# Mrps28 Mitochondrial ribosomal protein S28, Rattus norvegicus

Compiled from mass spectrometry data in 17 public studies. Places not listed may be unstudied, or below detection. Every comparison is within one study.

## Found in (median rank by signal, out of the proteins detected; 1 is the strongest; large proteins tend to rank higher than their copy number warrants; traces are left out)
• atrial cardiomyocytes: rank 840 of 4400 (1 study)
• R28 cells: rank 1100 of 4200 (1 study)
• cardiomyocytes: rank 1100 of 4000 (1 study)
• spinal cord: rank 1600 of 6900 (2 studies, 1500 to 1600)
• kidney: rank 1900 of 6500 (2 studies, 1700 to 2100)
• heart: rank 1900 of 5700 (2 studies, 1500 to 2400)
• INS-1E cells: rank 3200 of 10000 (1 study)
• bone marrow mesenchymal stromal cells: rank 2700 of 7300 (1 study)
• kidney tubules: rank 2400 of 5900 (1 study)
• skeletal muscle: rank 1900 of 3400 (1 study)
• hippocampus: rank 3000 of 8500 (2 studies, 2900 to 3100)
• frontal cortex: rank 2300 of 4800 (1 study)
• heart left ventricle: rank 2100 of 3400 (1 study)
• glomerulus: rank 3000 of 6200 (1 study)
• testis: rank 2900 of 5600 (1 study)
• cultured neuronal cells: rank 3300 of 6300 (1 study)

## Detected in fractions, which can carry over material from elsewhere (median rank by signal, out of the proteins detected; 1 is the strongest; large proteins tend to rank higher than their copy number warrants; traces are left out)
• INS-1E cells, membranes: rank 2000 of 9300 (1 study)

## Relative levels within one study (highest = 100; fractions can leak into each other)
• kidney 100, skeletal muscle 73, testis 41, lung 21
• fractions of INS-1E cells: membranes 100, whole 66, nucleus 48

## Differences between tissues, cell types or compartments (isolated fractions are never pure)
• lung vs kidney, in Rattus norvegicus: 5-fold lower (n=4)
• testis vs kidney, in Rattus norvegicus: 2.3-fold lower (n=4)